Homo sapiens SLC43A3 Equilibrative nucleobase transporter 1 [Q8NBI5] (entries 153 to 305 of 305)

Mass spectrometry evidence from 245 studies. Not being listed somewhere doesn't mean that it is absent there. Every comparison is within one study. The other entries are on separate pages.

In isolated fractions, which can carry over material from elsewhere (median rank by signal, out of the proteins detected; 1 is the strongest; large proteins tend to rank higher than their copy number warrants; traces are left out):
  RPMI 8226 cells, cell surface — no. 100 of 2900 (2 studies, 93 to 120)
  B-ALL cell lines, cell surface — no. 55 of 750 (1 study)
  TOM-1 cells, cell surface — no. 100 of 2300 (1 study)
  EBV B lymphoblastoid cells, cell surface — no. 130 of 2700 (1 study)
  RS4;11 cells, cell surface — no. 130 of 2600 (1 study)
  THP-1 cells, cell surface — no. 63 of 540 (1 study)
  BJAB cells, cell surface — no. 88 of 940 (1 study)
  PANC-1 cells, cell surface — no. 110 of 1400 (1 study)
  ARH-77 cells, cell surface — no. 160 of 2500 (1 study)
  KOPN-8 cells, cell surface — no. 170 of 2100 (1 study)
  monocytes, cell surface — no. 97 of 500 (1 study)
  CD14+ monocytes, cell surface — no. 99 of 500 (1 study)
  BEL-1 cells, cell surface — no. 220 of 2300 (1 study)
  P493-6 cells, membranes — no. 240 of 2700 (1 study)
  786-O cells, extracellular vesicles — no. 130 of 690 (1 study)
  AMO-1 cells, cell surface — no. 290 of 2600 (3 studies, 160 to 460)
  lung, extracellular vesicles — no. 260 of 1800 (1 study)
  MDA-MB-231 cells, extracellular vesicles — no. 270 of 1500 (4 studies, 60 to 300)
  C91/PL cells, virions (Homo sapiens with Human T-lymphotropic virus 1) — no. 360 of 2100 (1 study)
  A3.01 cells, extracellular vesicles — no. 220 of 770 (1 study)
  HaCaT cells, cell surface — no. 290 of 1100 (1 study)
  MDA-MB-231 cells, membranes — no. 600 of 4300 (1 study)
  blood plasma, extracellular vesicles — no. 360 of 1400 (2 studies, 210 to 500)
  HF-TERT fibroblasts, cell surface (Homo sapiens with human cytomegalovirus) — no. 450 of 1700 (1 study)
  DOK cells, migrasomes — no. 530 of 2300 (1 study)
  pancreatic stellate cells, cell surface — no. 480 of 1800 (1 study)
  MOLM-14 cells, extracellular vesicles — no. 630 of 2800 (1 study)
  K562 cells, mitochondria insoluble fraction — no. 780 of 2700 (1 study)
  PNT2 cells, membranes — no. 900 of 3000 (1 study)
  Jurkat cells, extracellular vesicles — no. 1300 of 4600 (1 study)
  MDA-MB-231 cells, nucleus — no. 1300 of 4600 (1 study)

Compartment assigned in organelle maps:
  plasma membrane — U2OS cells
  cytosol (UniProt gives basolateral cell membrane) — SGBS adipocytes

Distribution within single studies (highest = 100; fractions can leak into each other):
  skin cancer cell lines 100, upper aerodigestive tract cancer cell lines 99, kidney cancer cell lines 67, haematopoietic and lymphoid cancer cell lines 55, down to soft tissue cancer cell lines 11
  BT-549 cells 100, HCC1954 cells 63, HCC1937 cells 59, HCC70 cells 48, down to LCC2 cells 14
  SUM149PT cells 100, HCC38 cells 28, HCC1143 cells 24, BT-20 cells 19, down to MCF7 cells 10
  HCC2157 cells 100, MDA-MB-231 cells 78, BT-549 cells 76, MDA-MB-453 cells 64, down to SUM185PE cells 43
  SEM cells cell surface 100, SUP-B15 cells cell surface 41, REH cells cell surface 37, TOM-1 cells cell surface 33, down to BEL-1 cells cell surface 9
  HL-60 cells 100, SKM-1 cells 66, KG-1a cells 63, PLB-985 cells 62, down to Kasumi-1 cells 5
  SH-4 cells 100, SK-MEL-3 cells 95, SK-MEL-1 cells 80, G-361 cells 59, down to RPMI-7951 cells 22
  HAL-01 cells 100, TANOUE cells 31, COG-LL-356h cells 19, HPB-ALL cells 18, down to KARPAS-45 cells 3
  SU.86.86 cells 100, COR-L24 cells 26, KYSE-270 cells 3
  PNT2 cells membranes 100
  stromal vascular fraction 100, white adipose tissue 25
  PH5CH hepatocytes 100, Hep3B cells 98, SNU-387 cells 31, HuH-6 cells 16, down to HLF cells 5
  SK-MEL-147 cells 100, K562 cells 92, BLM cells 46, Jurkat cells 36, down to NCI-H1975 cells 17
  SW1990 cells 100, Panc 10.05 cells 12, HPAC cells 2
  PH5CM-LTb1 cells 100, PH5CH-LTm cells 80, PH5CH cells 78, Hep3B cells 77, down to HLF cells 4
  GIN31 cells 100, GIN28 cells 37, GIN8 cells 24
  GIN31 cells membranes 100, GIN28 cells membranes 78, GIN8 cells membranes 40, astrocytes membranes 19
  MDA-MB-231 cells 100, MCF10A cells 97, BT-549 cells 42

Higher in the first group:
  3D culture vs 2D adherent culture, control shGFP cells — human A673 Ewing sarcoma cells — 1.3-fold (n=3)
  SARS-CoV-2 infection vs mock — primary human brain astrocytes cultured from healthy cortical tissue — 2.2-fold (n=3)
  HIV-1 and SARS-CoV-2 co-infection vs mock — primary human brain astrocytes cultured from healthy cortical tissue — 2-fold (n=3)
  EBV infection (2 days) vs uninfected — primary B cells isolated from human peripheral blood and cultured — 4.1-fold (n=3)
  EBV infection (4 days) vs uninfected — primary B cells isolated from human peripheral blood and cultured — 8.6-fold (n=3)
  EBV infection (7 days) vs uninfected — primary B cells isolated from human peripheral blood and cultured — 8.4-fold (n=3)
  EBV infection (14 days) vs uninfected — primary B cells isolated from human peripheral blood and cultured — 8.8-fold (n=3)
  EBV infection (28 days) vs uninfected — primary B cells isolated from human peripheral blood and cultured — 9.1-fold (n=3)
  ancestral SARS-CoV-2 (7 days) vs UV-inactivated ancestral virus — human Calu-3 lung adenocarcinoma cells — 1.4-fold (n=3)
  ancestral SARS-CoV-2 (7 days) vs not infected — human Calu-3 lung adenocarcinoma cells — 1.4-fold (n=3)
  alpha variant SARS-CoV-2 (7 days) vs not infected — human Calu-3 lung adenocarcinoma cells — 1.7-fold (n=3)
  48 h after BCR stimulation vs before stimulation — primary chronic lymphocytic leukemia B cells from peripheral blood of patients, cultured ex vivo — quantified only in 48 h (n=6)
  96 h after BCR stimulation vs before stimulation — primary chronic lymphocytic leukemia B cells from peripheral blood of patients, cultured ex vivo — quantified only in 96 h (n=6)
  Torin plus ATR inhibitor vs Torin alone — cultured human cells (FamC set) — 1.4-fold (n=4)
  Torin plus ATR inhibitor vs Torin alone — cultured human cells (FamB set) — 1.3-fold (n=4)
  Torin2 (24 h) vs DMSO — human HMC3 microglial cells — 2-fold (n=3)
  10 mM FAC with copper vs untreated — human Huh7 hepatoma cells — 1.6-fold (n=4)
  chronic BRAF-inhibitor resistant vs parental, both DMSO-treated — human K029A melanoma cells — 2.1-fold (n=3)
  pitavastatin plus GGPP vs pitavastatin alone, in BRAF-inhibitor resistant cells — human K029A melanoma cells — 1.7-fold (n=3)
  ATP6V1E1 knockdown vs non-targeting control — lysosomes isolated by Lyso-IP from human K562 CRISPRi cells (total lysosomal extract) — 1.5-fold (n=3)
  stimulation (anti-CD3/CD28, IL-12, IL-18, 18 h) vs IL-2 only — IL-2 expanded human MAIT cells isolated from blood and cultured — 2-fold (n=4)
  day 2 vs day 0 of adipogenic induction, no inhibitor — human mesenchymal stem cells during induced adipogenic differentiation — 2.5-fold (n=3)
  12 h after enzymatic dissociation vs undissociated monolayer — human induced pluripotent stem cell-derived retinal pigment epithelium monolayers — 1.7-fold (n=3)
  48 h after enzymatic dissociation vs undissociated monolayer — human induced pluripotent stem cell-derived retinal pigment epithelium monolayers — 3-fold (n=3)
  SW620 vs SW480 cells — human SW620 colorectal adenocarcinoma cells vs human SW480 colorectal adenocarcinoma cells — 1.5-fold (n=3)
  Semliki Forest virus infection vs mock — human THP-1 cells — 3.7-fold (n=4)
  chloroquine vs untreated — small extracellular vesicles from human triple-negative breast cancer cells — 1.5-fold (n=3)

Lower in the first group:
  22Rv1 prostate cancer cells vs benign RWPE-1 cells, both in MEM — human 22Rv1 prostate cancer cells vs human RWPE-1 benign prostate epithelial cells — 9.3-fold (n=3)
  gefitinib (48 h) vs untreated, both with BCL6 siRNA — human A431 epidermoid carcinoma cells — 1.5-fold (n=3)
  doxycycline-induced EWSR1-FLI1 knockdown vs untreated — human A673 Ewing sarcoma cells with doxycycline-inducible EWSR1-FLI1 shRNA — 2.1-fold (n=3)
  24 h after induction vs uninduced, both DMSO vehicle — chromatin fraction of human BLaER1 cells — 3.3-fold (n=3)
  triple-negative breast tumor vs matched adjacent non-tumor tissue — surgically resected breast tissue from patients with triple-negative breast cancer — 1.7-fold (n=9)
  doxycycline-induced EWSR1-FLI1 knockdown vs untreated — human CHLA-10 Ewing sarcoma cells with doxycycline-inducible EWSR1-FLI1 shRNA — 4-fold (n=3)
  LIN28B siRNA vs non-targeting control siRNA — human Daoy medulloblastoma cells — 1.5-fold (n=3)
  rosiglitazone vs solvent control — adipocytes differentiated in culture from stromal vascular fraction cells of human subcutaneous adipose tissue — 2.1-fold (n=7)
  embryoid bodies vs iPSCs — embryoid bodies differentiated from human hi12 iPSCs vs human hi12 induced pluripotent stem cells — 1.9-fold (n=3)
  embryoid body differentiation vs undifferentiated stem cells — embryoid bodies differentiated from human H9 embryonic stem cells vs human H9 embryonic stem cells — 1.8-fold (n=3)
  embryoid body differentiation vs undifferentiated stem cells — embryoid bodies differentiated from human HS980 embryonic stem cells vs human HS980 embryonic stem cells — 1.9-fold (n=3)
  gefitinib-resistant HCC827/GR vs parental HCC827 — human HCC827 lung adenocarcinoma cells — 1.8-fold (n=3)
  CB039 (24 h) vs DMSO — human HCT-116 colon cancer cells — 1.8-fold (n=4)
  PNPLA3-I148M vs wild-type PNPLA3 — human Hep3B hepatoma cells with endogenous PNPLA3 (HiBiT-tagged) — 1.5-fold (n=8)
  PNPLA3-I148M vs wild-type PNPLA3, both treated with oleic acid for 16 h — human Hep3B hepatoma cells with endogenous PNPLA3 (HiBiT-tagged) — 1.4-fold (n=8)
  sodium butyrate (0.5 mM, 5 days) vs undifferentiated — human HL-60 clone 15 cells — 1.6-fold (n=4)
  sodium butyrate plus IL-5 (5 days) vs undifferentiated — human HL-60 clone 15 cells — 1.9-fold (n=4)
  CD44 siRNA knockdown vs control — human Hs578T breast cancer cells — 1.3-fold (n=3)
  elesclomol with CuCl2 vs vehicle (DMSO) — human HT-1080 fibrosarcoma cells — 1.3-fold (n=3)
  day 7 vs day 0 of differentiation — human imBMEP-A immortalized bone marrow erythroid progenitor cells — 2.1-fold (n=8)
  replicative senescent vs proliferative — NP-40-insoluble fraction of human IMR90 lung fibroblasts — 2.3-fold (n=4)
  replicative senescent vs proliferative, both ATP-supplemented — NP-40-insoluble fraction of human IMR90 lung fibroblasts — 1.7-fold (n=4)
  replicative senescent vs proliferative — NP-40-soluble fraction of human IMR90 lung fibroblasts — 2.1-fold (n=4)
  replicative senescent vs proliferative, both ATP-supplemented — NP-40-soluble fraction of human IMR90 lung fibroblasts — 1.7-fold (n=4)
  replicative senescent vs proliferative — total lysate of human IMR90 lung fibroblasts — 1.7-fold (n=4)
  Inflachromene (5 days) vs untreated — proliferative early-passage human IMR90 lung fibroblasts — 8.6-fold (n=3)
  DMAG-17 (3 days) vs untreated — proliferative early-passage human IMR90 lung fibroblasts — 1.7-fold (n=3)
  serum starvation (0.01% FBS, 1 day) vs complete medium — proliferative early-passage human IMR90 lung fibroblasts — 2.5-fold (n=3)
  replicative senescence vs proliferative cells — human IMR90 lung fibroblasts — 1.6-fold (n=4)
  replicative senescence vs proliferative — human IMR90 lung fibroblasts — 1.6-fold (n=4)
  replicative senescence vs proliferative, both treated with 8 uM Bortezomib for 4 h — human IMR90 lung fibroblasts — 1.5-fold (n=4)
  iPSC 201B7 vs parental dermal fibroblasts — human induced pluripotent stem cells 201B7 vs human dermal fibroblasts HDF1388 in culture — 2-fold (n=3)
  CDS2 knockout vs control sgRNA — human K562 leukemia cells — 1.9-fold (n=4)
  LIN28A overexpression vs empty vector — human K562 cells stably transduced with a lentiviral vector — 1.3-fold (n=3)
  triciribine (24 h) vs DMSO (24 h) — human KASUMI-10 acute lymphoblastic leukemia cells — 1.5-fold (n=4)
  TGF-β for 48 h (samples labelled tgfb_1ug) vs untreated — primary human kidney proximal tubular epithelial cells (hTECs) expanded in culture — 1.5-fold (n=3)
  TGF-β for 48 h (samples labelled tgfb_2ug) vs untreated — primary human kidney proximal tubular epithelial cells (hTECs) expanded in culture — 1.5-fold (n=3)
  differentiation day 2 (48 h) vs proliferating myoblasts (day -1) — immortalized human KM155C25 skeletal muscle satellite cells — 1.4-fold (n=3)
  differentiation day 3 (72 h) vs proliferating myoblasts (day -1) — immortalized human KM155C25 skeletal muscle satellite cells — 1.5-fold (n=3)
  differentiation day 4 (96 h) vs proliferating myoblasts (day -1) — immortalized human KM155C25 skeletal muscle satellite cells — 2-fold (n=3)
  LNCaP prostate cancer cells vs benign RWPE-1 cells, both in MEM — human LNCaP prostate cancer cells vs human RWPE-1 benign prostate epithelial cells — quantified only in RWPE-1 MEM (n=3)
  squamous cell carcinoma vs adenocarcinoma — early-stage non-small cell lung cancer tumours — 1.8-fold (n=32)
  CD44 siRNA knockdown vs control — human MDA-MB-231 breast cancer cells — 1.4-fold (n=3)
  doxycycline-induced EWSR1-FLI1 knockdown vs untreated — human MHH-ES-1 Ewing sarcoma cells with doxycycline-inducible EWSR1-FLI1 shRNA — 2.2-fold (n=3)
  100 nM crenolanib vs DMSO control — human MOLM-14 acute myeloid leukemia cells — 3.6-fold (n=3)
  crenolanib plus HPI-1 combination vs DMSO control — human MOLM-14 acute myeloid leukemia cells — 2.5-fold (n=3)
  100 nM crenolanib vs DMSO control — extracellular vesicles secreted by human MOLM-14 acute myeloid leukemia cells — 1.7-fold (n=3)
  10 nM crenolanib plus 50 nM HPI-1 vs DMSO control — extracellular vesicles secreted by human MOLM-14 acute myeloid leukemia cells — 1.5-fold (n=3)
  doxycycline-induced CDS2 knockout vs DMSO vehicle — human OMM2.5 uveal melanoma cells expressing Cas9 with a doxycycline-inducible CDS2 sgRNA — 2.1-fold (n=3)
  PC3 prostate cancer cells vs benign RWPE-1 cells, both in MEM — human PC3 prostate cancer cells vs human RWPE-1 benign prostate epithelial cells — 3.6-fold (n=3)
  doxycycline-induced EWSR1-FLI1 knockdown vs untreated — human SK-ES-1 Ewing sarcoma cells with doxycycline-inducible EWSR1-FLI1 shRNA — 2.1-fold (n=3)
  periprosthetic joint infection vs non-infectious arthroplasty failure — sonicate fluid from arthroplasty components removed at revision surgery from people — 1.6-fold (n=24)
  prostratin vs untreated — human U937 promonocytic cells — 1.4-fold (n=3)
  laminar shear stress vs static — human umbilical vein endothelial cells (HUVEC) cultured under flow or static conditions — 2.2-fold (n=4)

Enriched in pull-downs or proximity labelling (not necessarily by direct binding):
  E273T envelope pull-down vs control pull-down — anti-FLAG pull-downs from human Huh7 cells expressing FLAG-tagged dengue virus envelope protein — quantified only in Huh7 E273T (n=3)
  Flag-UBL3 pull-down vs Flag empty vector — anti-FLAG pull-downs from human MDA-MB-231 cells — 6.4-fold (n=3)
  Cav-1 pull-down vs IgG isotype control pull-down — anti-Cav-1 pull-downs from human XG-21 myeloma cells vs anti-IgG isotype control pull-downs from human XG-21 myeloma cells — quantified only in Cav-1 IP (n=5)

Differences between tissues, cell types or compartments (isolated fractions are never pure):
  membrane/organelle fraction vs cytosol, resting cells — Homo sapiens CD4+ T cells — 5-fold higher (n=3)
  isolated cerebral vessels vs bulk cortical tissue — cortical brain tissue of healthy adult humans — 18-fold higher (n=4)
  plasma membrane vs crude membrane in hCMEC/D3 cells — Homo sapiens hCMEC/D3 cells — 1.8-fold higher (n=3)
  HepG2 cells vs PH5CH hepatocytes — Homo sapiens — quantified only in PH5CH (n=3)
  HLE cells vs PH5CH hepatocytes — Homo sapiens — quantified only in PH5CH (n=3)
  islets vs exocrine tissue, non-pregnant — Homo sapiens — 1.8-fold lower (n=6)
  SCC-25 cells vs HSC-6 cells — Homo sapiens — quantified only in SCC-25 (n=3)
  skull vs pelvis — Homo sapiens — 1.7-fold lower (n=15)
  whole adipose tissue vs stromal vascular fraction — Homo sapiens — 3.9-fold lower (n=7)

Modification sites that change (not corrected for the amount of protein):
  K249 ubiquitylation (GlyGly on lysine) (Q8NBI5): atrial fibrillation vs sinus rhythm — left atrial appendage tissue of patients undergoing cardiac valve surgery — 2.4-fold higher (n=3)
  K255 ubiquitylation (GlyGly on lysine) (Q8NBI5): atrial fibrillation vs sinus rhythm — left atrial appendage tissue of patients undergoing cardiac valve surgery — 2.2-fold higher (n=3)
  K264 ubiquitylation (GlyGly on lysine) (Q8NBI5): atrial fibrillation vs sinus rhythm — left atrial appendage tissue of patients undergoing cardiac valve surgery — 2.6-fold higher (n=3)
  S248 phosphorylation (Q8NBI5): 30 min anti-IgM stimulation vs unstimulated, both with DMSO solvent — human BL-2 Burkitt lymphoma cells — 2.5-fold lower (n=2)
  S248 phosphorylation (Q8NBI5): Salmonella infection (30 min) vs uninfected — human HCT116 cells — 2.4-fold lower (n=3)
  S248 phosphorylation (Q8NBI5): Salmonella infection for 2 h vs 30 min — human HCT116 cells — 3-fold higher (n=3)
  S248 phosphorylation (Q8NBI5): USP7 inhibitor (2 h) vs untreated — human retinal pigment epithelial cells — 2.2-fold higher (n=3)
  S248 phosphorylation (Q8NBI5): USP7 inhibitor (4 h) vs untreated — human retinal pigment epithelial cells — 8-fold higher (n=2)
  S253 phosphorylation (Q8NBI5): 30 min anti-IgM stimulation vs unstimulated, both with DMSO solvent — human BL-2 Burkitt lymphoma cells — 1.4-fold higher (n=2)